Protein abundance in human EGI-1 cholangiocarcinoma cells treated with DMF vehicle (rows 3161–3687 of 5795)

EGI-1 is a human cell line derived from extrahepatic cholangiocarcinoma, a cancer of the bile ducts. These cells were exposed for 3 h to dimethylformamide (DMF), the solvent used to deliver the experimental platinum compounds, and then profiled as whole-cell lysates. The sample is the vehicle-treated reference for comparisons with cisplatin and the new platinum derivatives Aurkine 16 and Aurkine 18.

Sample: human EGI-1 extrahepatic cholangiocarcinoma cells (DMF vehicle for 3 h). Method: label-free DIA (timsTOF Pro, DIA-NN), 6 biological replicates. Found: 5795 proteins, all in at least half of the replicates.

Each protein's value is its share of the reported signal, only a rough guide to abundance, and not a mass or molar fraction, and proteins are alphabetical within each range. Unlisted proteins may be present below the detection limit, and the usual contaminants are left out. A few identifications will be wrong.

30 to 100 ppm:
AARS2
ABCB10
ABCC3
ABLIM1
ACADSB
ACP2
ACP6
ACSL1
ACTR10
ADA
AFDN
AGL
AGPAT1
AHDC1
AIFM2
AJUBA
AK6
AKAP8L
AKR1B10
ALDH2
ALDH5A1
ALG1
ALG2
ALG9
ALKBH5
AMFR
AMPD2
ANAPC7
ANO1
AP1S3
AP4B1
APIP
APOOL
ARAF
ARFGAP3
ARHGAP21
ARHGEF18
ARIH1
ARK2N
ARL6IP4
ARL6IP6
ARRDC1
ASCC2
ATAD2
ATAD3B
ATF7IP
ATN1
ATP13A3
ATP2C1
ATP4A
ATP5PF
ATP6AP1
ATP6V1D
AURKA
BAIAP2L1
BAK1
BAZ1B
BCL10
BCL9L
BCS1L
BET1
BNIP2
BOD1L1
BRCC3
BUD13
CALD1
CAMK2D
CASP1
CBR3
CC2D1B
CCDC134
CCDC174
CCDC50
CCDC51
CCDC88C
CCNH
CCS
CD109
CD46
CD81
CDC25C
CDC42EP1
CDC42EP4
CDH3
CDIPT
CDK5
CDK7
CEMIP2
CENPB
CENPV
CERS6
CERT1
CFDP1
CHAF1A
CHD1
CHD1L
CHEK1
CHKA
CHLSN
CHMP6
CIP2A
CISD1
CKAP2
CLCC1
CNOT10
CNOT9
COA7
COG1
COG3
COG8
COL17A1
COL1A1
COL1A2
COMMD2
COPS6
CORO7
COX6A1
CRAT
CRLF3
CRYBG2
CSTF2T
CTTNBP2NL
CWC22
CYTH1
CYTH2
DAGLB
DAXX
DCAF5
DCAF8
DDAH2
DDX49
DDX51
DDX52
DERPC
DHX16
DHX8
DIAPH3
DNAJC21
DNTTIP1
DST
DUS2
DUS3L
DUSP14
DVL2
EGLN1
EHMT1
EIF2AK4
EIPR1
ELF1
ENDOG
ENOSF1
ENY2
EPB41L5
ERC1
EXOC1
EXOC4
FAHD2A
FAM114A2
FAM177A1
FAM83B
FHL3
FNDC3B
FRMD8
FXR2
FYCO1
FYTTD1
GALT
GATD3
GBA1
GCC2
GINS3
GIT1
GLIPR1
GLRX5
GMFB
GNL3L
GNPDA2
GOLGA3
GOLPH3L
GOSR2
GPAT3
GPATCH4
GTF2A1
GTF3C4
GTF3C5
GTSE1
H1-0
HAGH
HARS2
HAUS5
HAUS6
HAUS8
HBS1L
HCCS
HDHD2
HELZ2
HINT2
HMGCL
HOOK1
HTATSF1
HTRA2
HYPK
IAH1
IFI16
IKBKG
ILVBL
IMP4
IMUP
INCENP
INPP4B
INTS14
INTS3
IPO11
IQGAP3
IRS1
ISG15
ISY1
ITCH
JAK1
JUNB
KCT2
KCTD5
KDR
KIF15
KIF1B
KIF21A
KIF4A
KIFC3
KLC4
KLHDC4
KPNA1
L2HGDH
LACTB
LAMTOR2
LARP7
LEMD3
LGMN
LMCD1
LRRFIP2
LSM14A
LSM14B
LSM6
LTN1
LXN
LYN
LYPLAL1
MACROD1
MAEA
MAP1S
MAP2K3
MAPK9
MAPKAPK2
MED16
MED23
MED26
MED4
MFSD10
MIA2
MKRN2
MLH1
MLKL
MOB3A
MORF4L1
MRPL16
MRPL17
MRPL48
MRPL57
MRPS16
MRPS21
MRPS25
MRPS28
MSL1
MSTO1
MTA3
MTARC2
MTIF2
MTMR2
MTMR6
MVK
NADSYN1
NBEAL2
NCK1
NCKIPSD
NCOA5
NDEL1
NDFIP2
NDUFA6
NDUFA8
NDUFAF4
NDUFB5
NECAP1
NEK7
NF2
NFIB
NFS1
NFYC
NGDN
NIBAN1
NMES1
NOC3L
NOP9
NPEPL1
NRF1
NRM
NUDCD3
NUDT15
NUDT16
NUDT9
NUF2
OAS3
OPLAH
ORC2
ORC4
ORC5
ORMDL2
OTUD4
OTUD6B
OXR1
OXSM
PAAF1
PAK1
PAK1IP1
PALS2
PAM16
PAPSS2
PARD6B
PCBP3
PDCD4
PDPK1
PEX19
PGGT1B
PHKB
PHLDB1
PIGO
PIGU
PIH1D1
PIK3C2A
PIK3C3
PLAU
PLCG1
PLEKHA1
PLEKHA5
PLEKHA7
PLEKHG3
PLIN2
PLK1
PLPP2
PML
PMVK
PNKP
POLD2
POLR1B
POLR3F
PPM1A
PPP1R10
PPP1R14B
PPP1R8
PPP2R5E
PPP4R2
PPP4R3A
PRC1
PRCC
PRCP
PREPL
PRORP
PSME3IP1
PTDSS1
PTGR1
PTPN12
PTPRJ
PTTG1
Q6ZSR9, Uncharacterized protein FLJ45252
RAB11FIP5
RAB12
RAB33B
RAB3A
RAB4A
RAB9A
RABEP2
RABEPK
RABGEF1
RAD18
RANBP6
RBBP5
RBIS
RBM22
RBM47
RBM7
RBPJ
RDH13
RDH14
RELCH
RINT1
RIOX2
RIPK2
RNF114
RNF214
RP2
RPS19BP1
RPS21
RRP7A
RSF1
RUNX1
SARS2
SCAF11
SCAF4
SCARB2
SCRN2
SCYL2
SDF2
SDHC
SF3B5
SFXN2
SH2D4A
SIGIRR
SIL1
SIRT5
SKA3
SKP2
SLBP
SLC20A1
SLC20A2
SLC25A11
SLC30A1
SLC38A2
SLC67A1
SMAD5
SMAP
SMAP1
SMG8
SMG9
SMPD4
SMPDL3B
SMURF1
SMYD5
SNRPA
SOX9
SPIN1
SPINT1
SPNS1
SQLE
SRA1
SRCAP
STAG2
STAM2
STAMBPL1
STK25
STX17
STX4
SUPV3L1
TACC2
TAF2
TAF9
TARS2
TBCD
TCEAL4
TDRD3
TEAD1
TERF2IP
TEX10
THADA
THUMPD1
THUMPD3
THYN1
TIMM10
TMED5
TMED8
TMEM106B
TMEM165
TMEM205
TMEM245
TMSB4X
TNFRSF10B
TNS3
TOM1
TP53BP1
TRABD
TRAF2
TRAFD1
TRAPPC4
TRAPPC5
TRAPPC8
TRIM27
TRIM33
TRIM38
TRIO
TRMT1L
TRPM4
TSSC4
TTC19
TUBGCP3
TUBGCP4
UACA
UBAC2
UBAP1
UBE2A
UBE2R2
UBE3A
UBL4A
UFC1
UFSP2
UNC93B1
UPF2
UQCRB
USP19
USP4
VEZT
VPS28
VPS33A
VPS36
VTI1A
WAPL
WDR26
WDR33
WDR44
WDR76
WTAP
YIPF4
YIPF6
YTHDC2
ZFP36L2
ZGPAT
ZMYND8
ZNF185
ZNF598
ZNHIT3
ZWILCH